**Bacteroides thetaiotaomicron OMP_b-brl domain-containing protein (BT_1926)**

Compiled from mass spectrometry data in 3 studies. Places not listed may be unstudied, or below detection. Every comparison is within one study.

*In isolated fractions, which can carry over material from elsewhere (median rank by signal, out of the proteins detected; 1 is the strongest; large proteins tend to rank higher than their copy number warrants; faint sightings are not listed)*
cultured cells, membranes | no. 820 of 3200 (1 study)

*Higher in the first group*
outer membrane vesicles from cultures of Bacteroides thetaiotaomicron VPI-5482 | glucose-6-phosphate dehydrogenase (BT1221) deletion vs wild type | quantified only in G6PDH deletion (n=5)
whole cells of Bacteroides thetaiotaomicron VPI-5482 | BT1221 (G6PDH) deletion vs wild type | quantified only in ΔG6PDH (n=6)

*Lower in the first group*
total membrane fraction of Bacteroides thetaiotaomicron VPI-5482 cultured anaerobically in rich medium | bamH deletion vs wild type | quantified only in wild type (n=3)